== Sus scrofa GEMIN5 (Gem nuclear organelle associated protein 5) ==

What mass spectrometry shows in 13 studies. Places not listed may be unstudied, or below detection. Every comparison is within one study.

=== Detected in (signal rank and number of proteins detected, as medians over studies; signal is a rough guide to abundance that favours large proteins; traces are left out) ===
granulosa cells: no. 920 of 3700 (2 studies, 550 to 1300)
pancreas: no. 1800 of 6500 (2 studies, 1700 to 1900)
peripheral blood mononuclear cells: no. 1200 of 2800 (1 study)
anterior pituitary cells: no. 1900 of 6400 (1 study)
pancreatic ductal organoids: no. 2700 of 8300 (1 study)
liver: no. 2500 of 5600 (1 study)
lung: no. 2700 of 6100 (1 study)
endometrium: no. 2900 of 5100 (1 study)
pituitary gland: no. 3200 of 6400 (1 study)
right atrium: no. 3100 of 5200 (1 study)
left atrium: no. 3200 of 5200 (1 study)
longissimus dorsi muscle: no. 3300 of 5100 (1 study)
left ventricle: no. 3300 of 5000 (1 study)
right ventricle: no. 3500 of 5000 (1 study)